Title: Bos taurus RHOA Transforming protein RhoA [P61585]

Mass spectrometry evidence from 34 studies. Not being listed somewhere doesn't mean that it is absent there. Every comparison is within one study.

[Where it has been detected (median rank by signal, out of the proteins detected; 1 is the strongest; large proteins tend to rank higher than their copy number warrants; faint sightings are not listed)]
- submandibular gland [rank 110 of 3100 (1 study)]
- milk somatic cells [rank 94 of 1500 (1 study)]
- endometrial epithelial cells [rank 230 of 1700 (1 study)]
- arcuate nucleus [rank 380 of 4300 (1 study)]
- rumen epithelium [rank 360 of 3000 (1 study)]
- anterior pituitary [rank 430 of 3800 (1 study)]
- corpus luteum [rank 290 of 1700 (1 study)]
- kidney [rank 540 of 5200 (1 study)]
- soft palate epithelial cells (Bos taurus with Foot-and-mouth disease virus) [rank 380 of 2400 (1 study)]
- myoblasts [rank 650 of 4800 (1 study)]
- cerebral cortex [rank 330 of 1200 (1 study)]
- granulosa cells [rank 620 of 4100 (1 study)]
- blood serum [rank 200 of 400 (1 study)]
- peripheral blood lymphocytes [rank 440 of 1900 (1 study)]
- liver [rank 280 of 720 (1 study)]
- oocytes [rank 300 of 840 (1 study)]
- testis [rank 750 of 4400 (1 study)]
- sperm [rank 480 of 1700 (3 studies, 440 to 510)]
- milk [rank 250 of 400 (1 study)]
- cumulus cells [rank 660 of 2100 (1 study)]
- yogurt (microbial community with Bos taurus) [rank 360 of 580 (1 study)]
- rumen wall [rank 360 of 560 (1 study)]
- blastocyst [rank 760 of 2300 (1 study)]
- cottage cheese (microbial community with Bos taurus) [rank 420 of 700 (1 study)]
- MDBK cells [rank 1400 of 3100 (1 study)]
- MDBK cells (Bos taurus with Caprine alphaherpesvirus 1) [rank 1400 of 3100 (1 study)]
- embryo [rank 1100 of 1700 (1 study)]

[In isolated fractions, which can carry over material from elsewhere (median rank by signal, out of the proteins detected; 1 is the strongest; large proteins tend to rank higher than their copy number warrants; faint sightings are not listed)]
- seminal plasma, extracellular vesicles [rank 73 of 1800 (1 study)]
- retinal rod outer segment discs, soluble fraction [rank 21 of 140 (1 study)]
- uterine fluid, extracellular vesicles [rank 100 of 1600 (2 studies, 60 to 140)]
- retinal rod outer segment discs, membranes [rank 53 of 380 (1 study)]
- BL20 cells, extracellular vesicles (Bos taurus with Theileria annulata) [rank 96 of 810 (1 study)]
- milk, extracellular vesicles [rank 87 of 490 (1 study)]
- heart, mitochondria [rank 260 of 3500 (1 study)]
- lens cortex, insoluble fraction [rank 160 of 1200 (1 study)]
- blood serum, filter-retained particles [rank 190 of 1100 (1 study)]
- rod outer segments, membranes [rank 390 of 2900 (1 study)]

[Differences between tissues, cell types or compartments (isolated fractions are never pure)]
- insoluble fraction of lens cortex fiber cells from bovine lenses | outer cortex region 1 vs outer cortex region 2 | 2× lower (n=4)
- insoluble fraction of lens cortex fiber cells from bovine lenses | outer cortex region 2 vs inner cortex | 2.1× higher (n=4)